## DRP3B – Dynamin-related protein 3B in Arabidopsis thaliana

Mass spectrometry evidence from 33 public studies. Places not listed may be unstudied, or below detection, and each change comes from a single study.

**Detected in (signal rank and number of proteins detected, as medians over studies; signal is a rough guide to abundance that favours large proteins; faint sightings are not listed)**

mature pollen [#670 of 3700 (1 study)]
cultured cells [#880 of 5100 (2 studies, 570 to 1200)]
leaf epidermis [#1000 of 3700 (1 study)]
rosette [#1300 of 4600 (2 studies, 1200 to 1500)]
leaf epidermis (Arabidopsis thaliana with Fusarium graminearum) [#1300 of 3600 (1 study)]
cell suspension culture [#1800 of 4800 (1 study)]
seedling [#2000 of 5600 (8 studies, middle half 1100 to 2300)]
leaf [#1700 of 3700 (3 studies, 1500 to 2100)]
root [#2300 of 6600 (5 studies, 600 to 4300)]
seed [#3400 of 7800 (1 study)]
whole plant [#2600 of 4600 (5 studies, 2200 to 3200)]

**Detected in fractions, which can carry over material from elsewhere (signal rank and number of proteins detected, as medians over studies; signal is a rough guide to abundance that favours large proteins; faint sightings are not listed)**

inflorescence, nuclei-enriched extract [#620 of 3200 (1 study)]
seed, polysomes [#1000 of 6400 (1 study)]
root, plasma membrane [#920 of 4800 (1 study)]
seed, monosomes [#1200 of 5900 (1 study)]

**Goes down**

seeds of Arabidopsis thaliana accession Cvi-0 vs seeds of Arabidopsis thaliana accession Col-0; Cvi-0 vs Col-0, imbibed seeds, monosomal fraction: 2.1-fold (n=3)
Arabidopsis thaliana plants; carbon starvation vs control with carbon, in atg7 knockout: 2-fold (n=4)
Arabidopsis thaliana plants; carbon starvation vs control with carbon, in atg8 nine-gene mutant: 2.1-fold (n=4)

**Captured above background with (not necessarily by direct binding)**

anti-FLAG pull-downs from leaves of Arabidopsis thaliana Col-0 plants; FLAG-His-ZTL decoy pull-down vs FLAG-His-GFP pull-down: quantified only in ZTL decoy (n=3)
anti-FLAG pull-downs from leaves of Arabidopsis thaliana gi-2 mutant plants; FLAG-His-ZTL decoy pull-down vs FLAG-His-GFP pull-down, both in gi-2 mutant: quantified only in ZTL decoy gi-2 (n=3)
streptavidin pull-downs from biotin-treated rhm1-1 mutant seedlings expressing TurboID-YFP-LTI6b vs streptavidin pull-downs from biotin-treated rhm1-1 mutant seedlings without TurboID construct; TurboID-YFP-LTI6b pull-down vs untagged rhm1-1 background: 7.4-fold (n=3)